# Cutin-derived fatty acid methyl esters in mature anthers of maize inbred Zheng58

Anthers of the maize inbred line Zheng58 were collected at pollen maturity and freeze-dried. Soluble lipids were removed with chloroform–methanol, and the remaining cutin polyester was broken down by acid methanolysis. The released monomers were silylated and measured by GC-MS. Cutin is the polyester layer that forms the anther's outer cuticle.

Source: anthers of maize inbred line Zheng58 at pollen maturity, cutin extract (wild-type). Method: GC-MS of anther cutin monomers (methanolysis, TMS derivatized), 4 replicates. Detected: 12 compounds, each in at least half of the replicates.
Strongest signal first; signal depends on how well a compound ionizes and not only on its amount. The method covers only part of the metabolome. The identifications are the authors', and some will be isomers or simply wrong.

1. Methyl palmitate
2. Methyl linolenate
3. Methyl linoleate
4. Methyl arachidate
5. Methyl stearate
6. Methyl oleate
7. Methyl behenate
8. Methyl lignocerate
9. Methyl hexacosanoate
10. Methyl myristate
11. Methyl palmitoleate
12. Lauric acid

Palmitate and linolenate methyl esters lead the list, so C16 and C18 acyl chains dominate what methanolysis released. Longer saturated chains from C20 to C26 appear at much lower levels.